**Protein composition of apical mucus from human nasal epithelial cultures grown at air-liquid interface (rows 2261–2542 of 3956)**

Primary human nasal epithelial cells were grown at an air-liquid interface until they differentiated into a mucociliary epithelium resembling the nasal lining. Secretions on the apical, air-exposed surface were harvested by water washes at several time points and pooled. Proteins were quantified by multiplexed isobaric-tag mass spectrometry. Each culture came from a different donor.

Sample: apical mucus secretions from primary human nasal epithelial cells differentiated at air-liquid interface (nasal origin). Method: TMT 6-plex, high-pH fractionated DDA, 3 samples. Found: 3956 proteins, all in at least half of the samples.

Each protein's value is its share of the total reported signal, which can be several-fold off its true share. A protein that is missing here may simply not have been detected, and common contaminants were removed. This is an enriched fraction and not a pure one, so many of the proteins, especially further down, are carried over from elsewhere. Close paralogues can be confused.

| Gene | Accession | Description | Amount (ppm) | Usual location |
| --- | --- | --- | --- | --- |
| FKBP2 | P26885 | Peptidyl-prolyl cis-trans isomerase FKBP2 | 14 | endoplasmic reticulum |
| A0A3Q1N2B9 | A0A3Q1N2B9 | Ig-like domain-containing protein | 14 |  |
| HMGB2 | P26583 | High mobility group protein B2 | 14 | nucleus and chromosome |
| RPS27L | Q71UM5 | Ribosomal protein eS27-like | 14 |  |
| MYO18A | Q92614 | Unconventional myosin-XVIIIa | 14 | Golgi and cytoplasm |
| TATDN1 | Q6P1N9 | Deoxyribonuclease TATDN1 | 14 | nucleus |
| RBM4 | Q9BWF3 | RNA-binding protein 4 | 14 | nucleus and nucleolus |
| UGGT2 | Q9NYU1 | UDP-glucose:glycoprotein glucosyltransferase 2 | 14 | endoplasmic reticulum |
| AGT | P01019 | Angiotensinogen | 14 | secreted |
| USP47 | Q96K76 | Ubiquitin carboxyl-terminal hydrolase 47 | 14 | cytoplasm |
| SNX17 | Q15036 | Sorting nexin-17 | 14 | cytoplasm and early endosome |
| SNX5 | Q9Y5X3 | Sorting nexin-5 | 14 | endosome and early endosome |
| SRSF5 | Q13243 | Serine/arginine-rich splicing factor 5 | 14 | nucleus |
| HLA-E | P13747 | HLA class I histocompatibility antigen, alpha chain E | 14 | cell membrane and Golgi |
| MME | P08473 | Neprilysin | 14 | cell membrane |
| PCDHAC2 | Q9Y5I4 | Protocadherin alpha-C2 | 14 | cell membrane |
| MRC2 | Q9UBG0 | C-type mannose receptor 2 | 14 | membrane |
| GALNT18 | Q6P9A2 | Polypeptide N-acetylgalactosaminyltransferase 18 | 14 | Golgi |
| SERPINB11 | Q96P15 | Serpin B11 | 14 | cytoplasm |
| FAHD2A | Q96GK7 | Oxaloacetate tautomerase FAHD2A, mitochondrial | 14 | mitochondrion |
| SMAD3 | P84022 | Mothers against decapentaplegic homolog 3 | 14 | cytoplasm and nucleus |
| TMEM30A | Q9NV96 | Cell cycle control protein 50A | 14 | membrane and cell membrane |
| PPP1R2 | P41236 | Protein phosphatase inhibitor 2 | 14 |  |
| ADAM17 | P78536 | Disintegrin and metalloproteinase domain-containing protein 17 | 13 | cell membrane |
| ILDR1 | Q86SU0 | Immunoglobulin-like domain-containing receptor 1 | 13 | cell membrane and cell junction |
| FERMT1 | Q9BQL6 | Fermitin family homolog 1 | 13 | cytoplasm and cytoskeleton |
| VPS26B | Q4G0F5 | Vacuolar protein sorting-associated protein 26B | 13 | cytoplasm and membrane |
| VAC14 | Q08AM6 | Protein VAC14 homolog | 13 | endosome membrane and microsome membrane |
| DRG2 | P55039 | Developmentally-regulated GTP-binding protein 2 | 13 | nucleus and cytoplasm |
| WNT4 | P56705 | Protein Wnt-4 | 13 | secreted and extracellular space |
| MAGT1 | Q9H0U3 | Dolichyl-diphosphooligosaccharide--protein glycosyltransferase subunit MAGT1 | 13 | cell membrane and endoplasmic reticulum |
| TBCD | Q9BTW9 | Tubulin-specific chaperone D | 13 | cell junction and tight junction |
| GORASP1 | Q9BQQ3 | Golgi reassembly-stacking protein 1 | 13 | Golgi and endoplasmic reticulum |
| RCC1 | P18754 | Regulator of chromosome condensation | 13 | nucleus and chromosome |
| SLCO4C1 | Q6ZQN7 | Solute carrier organic anion transporter family member 4C1 | 13 | basolateral cell membrane |
| CXCL5 | P42830 | C-X-C motif chemokine 5 | 13 | secreted |
| ABCF1 | Q8NE71 | ATP-binding cassette sub-family F member 1 | 13 | cytoplasm and nucleus |
| PNPO | Q9NVS9 | Pyridoxine-5'-phosphate oxidase | 13 |  |
| ACOX1 | Q15067 | Peroxisomal acyl-coenzyme A oxidase 1 | 13 | peroxisome |
| PPP6R3 | Q5H9R7 | Serine/threonine-protein phosphatase 6 regulatory subunit 3 | 13 | cytoplasm and nucleus |
| PCSK5 | Q92824 | Proprotein convertase subtilisin/kexin type 5 | 13 | secreted and endomembrane system |
| WWP1 | Q9H0M0 | NEDD4-like E3 ubiquitin-protein ligase WWP1 | 13 | cytoplasm and cell membrane |
| LAMA1 | P25391 | Laminin subunit alpha-1 | 13 | secreted and extracellular space |
| CERT1 | Q9Y5P4 | Ceramide transfer protein | 13 | cytoplasm and Golgi |
| NQO2 | P16083 | Ribosyldihydronicotinamide dehydrogenase [quinone] | 13 | cytoplasm |
| AGFG1 | P52594 | Arf-GAP domain and FG repeat-containing protein 1 | 13 | nucleus and cytoplasmic vesicle |
| DOCK7 | Q96N67 | Dedicator of cytokinesis protein 7 | 13 | cell projection and axon |
| LANCL1 | O43813 | Glutathione S-transferase LANCL1 | 13 | cytoplasm and cell membrane |
| IL13RA1 | P78552 | Interleukin-13 receptor subunit alpha-1 | 13 | membrane |
| LHPP | Q9H008 | Phospholysine phosphohistidine inorganic pyrophosphate phosphatase | 13 | cytoplasm and nucleus |
| PLXDC2 | Q6UX71 | Plexin domain-containing protein 2 | 13 | membrane |
| YBX3 | P16989 | Y-box-binding protein 3 | 13 | cytoplasm and nucleus |
| MIA3 | Q5JRA6 | Transport and Golgi organization protein 1 homolog | 13 | endoplasmic reticulum |
| WDR19 | Q8NEZ3 | WD repeat-containing protein 19 | 13 | cell projection and cilium |
| IFITM1 | P13164 | Interferon-induced transmembrane protein 1 | 13 | cell membrane and lysosome |
| BCL2L15 | Q5TBC7 | Bcl-2-like protein 15 | 13 |  |
| MAP7 | Q14244 | Ensconsin | 13 | cytoplasm and perinuclear region |
| NDRG3 | Q9UGV2 | Protein NDRG3 | 13 |  |
| PTK2 | Q05397 | Focal adhesion kinase 1 | 13 | cell junction and focal adhesion |
| PPP3R1 | P63098 | Calcineurin subunit B type 1 | 13 | cytoplasm and cytosol |
| CHST15 | Q7LFX5 | Carbohydrate sulfotransferase 15 | 13 | Golgi |
| HOOK3 | Q86VS8 | Protein Hook homolog 3 | 13 | cytoplasm and cytoskeleton |
| MICU1 | Q9BPX6 | Calcium uptake protein 1, mitochondrial | 13 | mitochondrion |
| PARP9 | Q8IXQ6 | Protein mono-ADP-ribosyltransferase PARP9 | 13 | cytoplasm and cytosol |
| NUBP1 | P53384 | Cytosolic Fe-S cluster assembly factor NUBP1 | 13 | cytoplasm and nucleus |
| HEATR5B | Q9P2D3 | HEAT repeat-containing protein 5B | 13 | cytoplasm and perinuclear region |
| SART3 | Q15020 | Spliceosome associated factor 3, U4/U6 recycling protein | 13 | nucleus and nucleoplasm |
| ZRANB2 | O95218 | Zinc finger Ran-binding domain-containing protein 2 | 13 | nucleus |
| PRKAR1A | P10644 | cAMP-dependent protein kinase type I-alpha regulatory subunit | 13 | cell membrane |
| KPNA1 | P52294 | Importin subunit alpha-5 | 13 | cytoplasm and nucleus |
| ACYP1 | P07311 | Acylphosphatase-1 | 13 |  |
| KRIT1 | O00522 | Krev interaction trapped protein 1 | 13 | cytoplasm and cytoskeleton |
| PDGFD | Q9GZP0 | Platelet-derived growth factor D | 13 | secreted |
| EXOC2 | Q96KP1 | Exocyst complex component 2 | 13 | midbody and midbody ring |
| PPM1L | Q5SGD2 | Protein phosphatase 1L | 13 | membrane |
| CNPY2 | Q9Y2B0 | Protein canopy homolog 2 | 13 | endoplasmic reticulum |
| YTHDF3 | Q7Z739 | YTH domain-containing family protein 3 | 13 | cytoplasm and cytosol |
| ARHGAP12 | Q8IWW6 | Rho GTPase-activating protein 12 | 13 |  |
| DST | Q03001 | Dystonin | 13 | cytoplasm and cytoskeleton |
| COL22A1 | Q8NFW1 | Collagen alpha-1(XXII) chain | 13 | secreted and extracellular space |
| SMARCA5 | O60264 | SWI/SNF-related matrix-associated actin-dependent regulator of chromatin subfamily A member 5 | 13 | nucleus and chromosome |
| COX5B | P10606 | Cytochrome c oxidase subunit 5B, mitochondrial | 13 | mitochondrion |
| DHRS7 | Q9Y394 | Dehydrogenase/reductase SDR family member 7 | 13 | endoplasmic reticulum |
| EFNB1 | P98172 | Ephrin-B1 | 13 | cell membrane and membrane raft |
| WWP2 | O00308 | NEDD4-like E3 ubiquitin-protein ligase WWP2 | 12 | nucleus |
| MCCC1 | Q96RQ3 | Methylcrotonoyl-CoA carboxylase subunit alpha, mitochondrial | 12 | mitochondrion |
| HMGN4 | O00479 | High mobility group nucleosome-binding domain-containing protein 4 | 12 | nucleus |
| MAPK14 | Q16539 | Mitogen-activated protein kinase 14 | 12 | cytoplasm and nucleus |
| TM9SF4 | Q92544 | Transmembrane 9 superfamily member 4 | 12 | membrane and Golgi |
| STOML2 | Q9UJZ1 | Stomatin-like protein 2, mitochondrial | 12 | cell membrane and mitochondrion |
| ARAF | P10398 | Serine/threonine-protein kinase A-Raf | 12 |  |
| SAMD9 | Q5K651 | Sterile alpha motif domain-containing protein 9 | 12 | cytoplasm |
| PPIL3 | Q9H2H8 | Peptidyl-prolyl cis-trans isomerase-like 3 | 12 |  |
| FN3KRP | Q9HA64 | Ketosamine-3-kinase | 12 |  |
| NT5C3A | Q9H0P0 | Cytosolic 5'-nucleotidase 3A | 12 | cytoplasm and endoplasmic reticulum |
| CDK5RAP3 | Q96JB5 | CDK5 regulatory subunit-associated protein 3 | 12 | endoplasmic reticulum and cytoplasm |
| CCS | O14618 | Copper chaperone for superoxide dismutase | 12 | cytoplasm |
| FUT2 | Q10981 | Galactoside alpha-(1,2)-fucosyltransferase 2 | 12 | Golgi |
| SORT1 | Q99523 | Sortilin | 12 | Golgi and endosome membrane |
| FAM83A | Q86UY5 | Protein FAM83A | 12 | cytoplasm |
| TRIM56 | Q9BRZ2 | E3 ubiquitin-protein ligase TRIM56 | 12 | cytoplasm |
| MAPKAPK3 | Q16644 | MAP kinase-activated protein kinase 3 | 12 | nucleus and cytoplasm |
| ARHGEF1 | Q92888 | Rho guanine nucleotide exchange factor 1 | 12 | cytoplasm and membrane |
| SLC1A5 | Q15758 | Neutral amino acid transporter B(0) | 12 | cell membrane and melanosome |
| RIC8A | Q9NPQ8 | Chaperone Ric-8A | 12 | cytoplasm and cell cortex |
| SLC7A5 | Q01650 | Large neutral amino acids transporter small subunit 1 | 12 | apical cell membrane and cell membrane |
| CFD | P00746 | Complement factor D | 12 | secreted |
| SLC26A2 | P50443 | Sulfate transporter | 12 | cell membrane and apical cell membrane |
| CRYBG1 | Q9Y4K1 | Beta/gamma crystallin domain-containing protein 1 | 12 |  |
| MAP2K4 | P45985 | Dual specificity mitogen-activated protein kinase kinase 4 | 12 | cytoplasm and nucleus |
| CDA | P32320 | Cytidine deaminase | 12 |  |
| KIFBP | Q96EK5 | KIF-binding protein | 12 | cytoplasm and cytoskeleton |
| GSTM1 | P09488 | Glutathione S-transferase Mu 1 | 12 | cytoplasm |
| EIF2B4 | Q9UI10 | Translation initiation factor eIF2B subunit delta | 12 | cytoplasm and cytosol |
| TOR1B | O14657 | Torsin-1B | 12 | endoplasmic reticulum and nucleus |
| RPS15 | P62841 | Small ribosomal subunit protein uS19 | 12 | cytoplasm |
| NAT1 | P18440 | Arylamine N-acetyltransferase 1 | 12 | cytoplasm |
| MAGED2 | Q9UNF1 | Melanoma-associated antigen D2 | 12 |  |
| MCU | Q8NE86 | Calcium uniporter protein, mitochondrial | 12 | mitochondrion |
| TACC2 | O95359 | Transforming acidic coiled-coil-containing protein 2 | 12 | cytoplasm and nucleus |
| PHACTR4 | Q8IZ21 | Phosphatase and actin regulator 4 | 12 | cytoplasm and cell projection |
| MGST3 | O14880 | Glutathione S-transferase 3, mitochondrial | 12 | mitochondrion |
| RIGI | O95786 | Antiviral innate immune response receptor RIG-I | 12 | cytoplasm and cell projection |
| PAG1 | Q9NWQ8 | Phosphoprotein associated with glycosphingolipid-enriched microdomains 1 | 12 | cell membrane |
| INPP1 | P49441 | Inositol polyphosphate 1-phosphatase | 12 |  |
| ZC3H15 | Q8WU90 | Zinc finger CCCH domain-containing protein 15 | 12 | cytoplasm and nucleus |
| PSTPIP2 | Q9H939 | Proline-serine-threonine phosphatase-interacting protein 2 | 12 | cytoplasm and membrane |
| MEAK7 | Q6P9B6 | MTOR-associated protein MEAK7 | 12 | membrane and cytoplasm |
| ERH | P84090 | Enhancer of rudimentary homolog | 12 | nucleus |
| STX2 | P32856 | Syntaxin-2 | 12 | membrane |
| ASAP2 | O43150 | Arf-GAP with SH3 domain, ANK repeat and PH domain-containing protein 2 | 12 | cytoplasm and Golgi |
| ARL15 | Q9NXU5 | ADP-ribosylation factor-like protein 15 | 12 |  |
| TOM1L1 | O75674 | TOM1-like protein 1 | 12 | Golgi and endosome membrane |
| DFFA | O00273 | DNA fragmentation factor subunit alpha | 12 | cytoplasm |
| MYG1 | Q9HB07 | MYG1 exonuclease | 12 | nucleus and nucleoplasm |
| CPNE2 | Q96FN4 | Copine-2 | 12 | cytoplasm and nucleus |
| HDAC6 | Q9UBN7 | Protein deacetylase HDAC6 | 12 | cytoplasm and cytoskeleton |
| TXLNA | P40222 | Alpha-taxilin | 12 |  |
| AVL9 | Q8NBF6 | Late secretory pathway protein AVL9 homolog | 12 | recycling endosome and membrane |
| ELMO2 | Q96JJ3 | Engulfment and cell motility protein 2 | 12 | cytoplasm and cytosol |
| POF1B | Q8WVV4 | Protein POF1B | 12 | cell junction and tight junction |
| ATG7 | O95352 | Ubiquitin-like modifier-activating enzyme ATG7 | 12 | cytoplasm and preautophagosomal structure |
| SUGT1 | Q9Y2Z0 | Protein SGT1 homolog | 12 | cytoplasm and nucleus |
| UCHL1 | P09936 | Ubiquitin carboxyl-terminal hydrolase isozyme L1 | 12 | cytoplasm and endoplasmic reticulum |
| CCDC25 | Q86WR0 | Coiled-coil domain-containing protein 25 | 12 | cell membrane and endomembrane system |
| STX4 | Q12846 | Syntaxin-4 | 12 | cell membrane and cell projection |
| NUDCD1 | Q96RS6 | NudC domain-containing protein 1 | 12 | cytoplasm and nucleus |
| IVD | P26440 | Isovaleryl-CoA dehydrogenase, mitochondrial | 12 | mitochondrion |
| TOM1L2 | Q6ZVM7 | TOM1-like protein 2 | 12 |  |
| BIN3 | Q9NQY0 | Bridging integrator 3 | 12 | cytoplasm and cytoskeleton |
| UBTD2 | Q8WUN7 | Ubiquitin domain-containing protein 2 | 12 | cytoplasm |
| PDHX | O00330 | Pyruvate dehydrogenase protein X component, mitochondrial | 12 | mitochondrion |
| NHLRC3 | Q5JS37 | NHL repeat-containing protein 3 | 12 | secreted |
| PKP2 | Q99959 | Plakophilin-2 | 12 | nucleus and cell junction |
| LAD1 | O00515 | Ladinin-1 | 12 | secreted and extracellular space |
| SON | P18583 | Protein SON | 12 | nucleus |
| KIAA0513 | O60268 | Uncharacterized protein KIAA0513 | 12 | cytoplasm |
| CSTF3 | Q12996 | Cleavage stimulation factor subunit 3 | 12 | nucleus |
| ZNF207 | O43670 | BUB3-interacting and GLEBS motif-containing protein ZNF207 | 12 | nucleus and chromosome |
| RPL36AL | Q969Q0 | Ribosomal protein eL42-like | 12 | cytoplasm |
| PGAM5 | Q96HS1 | Serine/threonine-protein phosphatase PGAM5, mitochondrial | 12 | mitochondrion |
| DTX3L | Q8TDB6 | E3 ubiquitin-protein ligase DTX3L | 12 | cytoplasm and nucleus |
| PFAS | O15067 | Phosphoribosylformylglycinamidine synthase | 12 | cytoplasm |
| SNRPB | P14678 | Small nuclear ribonucleoprotein-associated proteins B and B' | 11 | cytoplasm and cytosol |
| LOC100847119 | F1MLW8 | Ig-like domain-containing protein | 11 |  |
| RAF1 | P04049 | RAF proto-oncogene serine/threonine-protein kinase | 11 | cytoplasm and cell membrane |
| WIPF2 | Q8TF74 | WAS/WASL-interacting protein family member 2 | 11 | cytoplasm and cytoskeleton |
| BAG6 | P46379 | Large proline-rich protein BAG6 | 11 | cytoplasm and cytosol |
| NFKB1 | P19838 | Nuclear factor NF-kappa-B p105 subunit | 11 | cytoplasm and nucleus |
| NAA10 | P41227 | N-alpha-acetyltransferase 10 | 11 | cytoplasm and nucleus |
| GTPBP1 | O00178 | GTP-binding protein 1 | 11 | cytoplasm |
| GGA1 | Q9UJY5 | ADP-ribosylation factor-binding protein GGA1 | 11 | Golgi and endosome membrane |
| STXBP5 | Q5T5C0 | Syntaxin-binding protein 5 | 11 | cytoplasm and cell membrane |
| ESYT2 | A0FGR8 | Extended synaptotagmin-2 | 11 | cell membrane and endoplasmic reticulum |
| PADI1 | Q9ULC6 | Protein-arginine deiminase type-1 | 11 | cytoplasm |
| IFIT5 | Q13325 | Interferon-induced protein with tetratricopeptide repeats 5 | 11 | cell projection and ruffle membrane |
| CPOX | P36551 | Oxygen-dependent coproporphyrinogen-III oxidase, mitochondrial | 11 | mitochondrion |
| RPS29 | P62273 | Small ribosomal subunit protein uS14 | 11 | cytoplasm and cytosol |
| EDC4 | Q6P2E9 | Enhancer of mRNA-decapping protein 4 | 11 | cytoplasm and p-body |
| COPS5 | Q92905 | COP9 signalosome complex subunit 5 | 11 | cytoplasm and cytosol |
| ARHGEF18 | Q6ZSZ5 | Rho guanine nucleotide exchange factor 18 | 11 | cytoplasm and cytoskeleton |
| EPHA4 | P54764 | Ephrin type-A receptor 4 | 11 | cell membrane and cell projection |
| SLFN5 | Q08AF3 | Schlafen family member 5 | 11 |  |
| SF3A3 | Q12874 | Splicing factor 3A subunit 3 | 11 | nucleus |
| RBM25 | P49756 | RNA-binding protein 25 | 11 | nucleus and cytoplasm |
| VEGFC | P49767 | Vascular endothelial growth factor C | 11 | secreted |
| DAAM1 | Q9Y4D1 | Disheveled-associated activator of morphogenesis 1 | 11 | cytoplasm and cytoskeleton |
| PNPT1 | Q8TCS8 | Polyribonucleotide nucleotidyltransferase 1, mitochondrial | 11 | cytoplasm and mitochondrion |
| CCDC124 | Q96CT7 | Coiled-coil domain-containing protein 124 | 11 | cytoplasm and cytoskeleton |
| PTPRZ1 | P23471 | Receptor-type tyrosine-protein phosphatase zeta | 11 | cell membrane and secreted |
| TMEM33 | P57088 | Transmembrane protein 33 | 11 | endoplasmic reticulum and melanosome |
| BCAM | P50895 | Basal cell adhesion molecule | 11 | cell membrane |
| ATP6V1G1 | O75348 | V-type proton ATPase subunit G 1 | 11 | apical cell membrane |
| ASMTL | O95671 | Probable bifunctional dTTP/UTP pyrophosphatase/methyltransferase protein | 11 |  |
| GLS | O94925 | Glutaminase kidney isoform, mitochondrial | 11 | mitochondrion and cytoplasm |
| HMBS | P08397 | Porphobilinogen deaminase | 11 | cytoplasm and cytosol |
| AP2S1 | P53680 | AP-2 complex subunit sigma | 11 | cell membrane and membrane |
| GOLPH3 | Q9H4A6 | Golgi phosphoprotein 3 | 11 | Golgi and mitochondrion |
| ALDH6A1 | Q02252 | Methylmalonate-semialdehyde/malonate-semialdehyde dehydrogenase [acylating], mitochondrial | 11 | mitochondrion |
| CACNG6 | Q9BXT2 | Voltage-dependent calcium channel gamma-6 subunit | 11 | cell membrane |
| PCYT1A | P49585 | Choline-phosphate cytidylyltransferase A | 11 | cytoplasm and cytosol |
| SCRIB | Q14160 | Protein scribble homolog | 11 | cell membrane and cell junction |
| BCAR1 | P56945 | Breast cancer anti-estrogen resistance protein 1 | 11 | cell junction and focal adhesion |
| RDH14 | Q9HBH5 | Retinol dehydrogenase 14 | 11 |  |
| PPID | Q08752 | Peptidyl-prolyl cis-trans isomerase D | 11 | cytoplasm and nucleus |
| ACYP2 | P14621 | Acylphosphatase-2 | 11 |  |
| EMC2 | Q15006 | ER membrane protein complex subunit 2 | 11 | endoplasmic reticulum |
| RMDN3 | Q96TC7 | Regulator of microtubule dynamics protein 3 | 11 | mitochondrion and cytoplasm |
| CRIM1 | Q9NZV1 | Cysteine-rich motor neuron 1 protein | 11 | secreted and cell membrane |
| MTDH | Q86UE4 | Protein LYRIC | 11 | endoplasmic reticulum and nucleus |
| COBLL1 | Q53SF7 | Cordon-bleu protein-like 1 | 11 |  |
| FKBP15 | Q5T1M5 | FK506-binding protein 15 | 11 | cytoplasm and cell projection |
| XPO4 | Q9C0E2 | Exportin-4 | 11 | cytoplasm and nucleus |
| A0A3Q1NBC9 | A0A3Q1NBC9 | V-type proton ATPase proteolipid subunit | 11 |  |
| DHX29 | Q7Z478 | ATP-dependent RNA helicase DHX29 | 11 | cytoplasm |
| PI3 | P19957 | Elafin | 11 | secreted |
| SMOC1 | Q9H4F8 | SPARC-related modular calcium-binding protein 1 | 11 | secreted and extracellular space |
| TRIM21 | P19474 | E3 ubiquitin-protein ligase TRIM21 | 11 | cytoplasm and cytoplasmic vesicle |
| ADD3 | Q9UEY8 | Gamma-adducin | 11 | cytoplasm and cytoskeleton |
| MAGOH | P61326 | Protein mago nashi homolog | 11 | nucleus and cytoplasm |
| RTRAF | Q9Y224 | RNA transcription, translation and transport factor protein | 11 | nucleus and cytoplasm |
| STAP2 | Q9UGK3 | Signal-transducing adaptor protein 2 | 11 | cytoplasm |
| MAPKAPK2 | P49137 | MAP kinase-activated protein kinase 2 | 11 | cytoplasm and nucleus |
| ATP5MG | O75964 | ATP synthase F(0) complex subunit g, mitochondrial | 11 | mitochondrion |
| LNPEP | Q9UIQ6 | Leucyl-cystinyl aminopeptidase | 11 | cell membrane and secreted |
| UPP1 | Q16831 | Uridine phosphorylase 1 | 11 |  |
| UMPS | P11172 | Uridine 5'-monophosphate synthase | 11 |  |
| MAPRE3 | Q9UPY8 | Microtubule-associated protein RP/EB family member 3 | 10 | cytoplasm and cytoskeleton |
| XPOT | O43592 | Exportin-T | 10 | nucleus and cytoplasm |
| SNX27 | Q96L92 | Sorting nexin-27 | 10 | early endosome membrane and cytoplasm |
| ETHE1 | O95571 | Persulfide dioxygenase ETHE1, mitochondrial | 10 | cytoplasm and nucleus |
| ASCC3 | Q8N3C0 | Activating signal cointegrator 1 complex subunit 3 | 10 | nucleus and cytoplasm |
| PDPK1 | O15530 | 3-phosphoinositide-dependent protein kinase 1 | 10 | cytoplasm and nucleus |
| DCTN4 | Q9UJW0 | Dynactin subunit 4 | 10 | cytoplasm and cytoskeleton |
| MGST2 | Q99735 | Microsomal glutathione S-transferase 2 | 10 | endoplasmic reticulum and microsome membrane |
| MAPK13 | O15264 | Mitogen-activated protein kinase 13 | 10 |  |
| TSNAX | Q99598 | Translin-associated protein X | 10 | cytoplasm and perinuclear region |
| QPCT | Q16769 | Glutaminyl-peptide cyclotransferase | 10 | secreted |
| ERICH5 | Q6P6B1 | Glutamate-rich protein 5 | 10 |  |
| SRRM2 | Q9UQ35 | Serine/arginine repetitive matrix protein 2 | 10 | nucleus |
| MARK2 | Q7KZI7 | Serine/threonine-protein kinase MARK2 | 10 | cell membrane and cytoplasm |
| PCDH7 | O60245 | Protocadherin-7 | 10 | cell membrane |
| MVK | Q03426 | Mevalonate kinase | 10 | cytoplasm and peroxisome |
| WASHC5 | Q12768 | WASH complex subunit 5 | 10 | cytoplasm and cytosol |
| TRA2B | P62995 | Transformer-2 protein homolog beta | 10 | nucleus |
| SKIC3 | Q6PGP7 | Superkiller complex protein 3 | 10 | cytoplasm and nucleus |
| ENG | P17813 | Endoglin | 10 | cell membrane |
| SNU13 | P55769 | NHP2-like protein 1 | 10 | nucleus and nucleolus |
| CCDC22 | O60826 | Coiled-coil domain-containing protein 22 | 10 | endosome and cytoplasm |
| DCAF8 | Q5TAQ9 | DDB1- and CUL4-associated factor 8 | 10 | nucleus and cytoplasm |
| MBOAT7 | Q96N66 | Membrane-bound acylglycerophosphatidylinositol O-acyltransferase MBOAT7 | 10 | endoplasmic reticulum |
| TGFB1 | P01137 | Transforming growth factor beta-1 proprotein | 10 | secreted and extracellular space |
| HINT3 | Q9NQE9 | Adenosine 5'-monophosphoramidase HINT3 | 10 | cytoplasm and nucleus |
| NMI | Q13287 | N-myc-interactor | 10 | cytoplasm and nucleus |
| RPRD1B | Q9NQG5 | Regulation of nuclear pre-mRNA domain-containing protein 1B | 10 | nucleus |
| PFKFB2 | O60825 | 6-phosphofructo-2-kinase/fructose-2,6-bisphosphatase 2 | 10 |  |
| SYNGR2 | O43760 | Synaptogyrin-2 | 10 | cytoplasmic vesicle membrane and cytoplasmic vesicle |
| B3GAT3 | O94766 | Galactosylgalactosylxylosylprotein 3-beta-glucuronosyltransferase 3 | 10 | Golgi |
| UFD1 | Q92890 | Ubiquitin recognition factor in ER-associated degradation protein 1 | 10 | nucleus and cytoplasm |
| CLDN3 | O15551 | Claudin-3 | 10 | cell junction and tight junction |
| PIP4K2A | P48426 | Phosphatidylinositol 5-phosphate 4-kinase type-2 alpha | 10 | cell membrane and nucleus |
| BBS2 | Q9BXC9 | BBSome complex member BBS2 | 10 | cell projection and cilium membrane |
| IFIT2 | P09913 | Interferon-induced protein with tetratricopeptide repeats 2 | 10 | cytoplasm and endoplasmic reticulum |
| MECP2 | P51608 | Methyl-CpG-binding protein 2 | 10 | nucleus |
| CASP7 | P55210 | Caspase-7 | 10 | cytoplasm and cytosol |
| AARSD1 | Q9BTE6 | Alanyl-tRNA editing protein Aarsd1 | 10 | cytoplasm |
| AFG2A | Q8NB90 | ATPase family gene 2 protein homolog A | 10 | cytoplasm and mitochondrion |
| CRELD1 | Q96HD1 | Protein disulfide isomerase CRELD1 | 10 | membrane |
| FBLIM1 | Q8WUP2 | Filamin-binding LIM protein 1 | 10 | cell junction and focal adhesion |
| NME3 | Q13232 | Nucleoside diphosphate kinase 3 | 10 | mitochondrion and cytoplasm |
| ATG16L1 | Q676U5 | Autophagy-related protein 16-1 | 10 | cytoplasm and preautophagosomal structure membrane |
| CD74 | P04233 | HLA class II histocompatibility antigen gamma chain | 10 | cell membrane and endoplasmic reticulum |
| DARS2 | Q6PI48 | Aspartate--tRNA ligase, mitochondrial | 10 | mitochondrion |
| PCDHGB6 | Q9Y5F9 | Protocadherin gamma-B6 | 10 | cell membrane |
| NDUFA10 | O95299 | NADH dehydrogenase [ubiquinone] 1 alpha subcomplex subunit 10, mitochondrial | 10 | mitochondrion |
| ECE1 | P42892 | Endothelin-converting enzyme 1 | 10 | cell membrane |
| SPATA18 | Q8TC71 | Mitochondria-eating protein | 10 | cytoplasm and cytosol |
| AGPS | O00116 | Alkyldihydroxyacetonephosphate synthase, peroxisomal | 10 | peroxisome |
| CCDC91 | Q7Z6B0 | Coiled-coil domain-containing protein 91 | 9.9 | membrane and Golgi |
| PLXNB1 | O43157 | Plexin-B1 | 9.9 | cell membrane and secreted |
| TAP1 | Q03518 | Antigen peptide transporter 1 | 9.9 | endoplasmic reticulum |
| ARHGAP35 | Q9NRY4 | Rho GTPase-activating protein 35 | 9.9 | cytoplasm and cytoskeleton |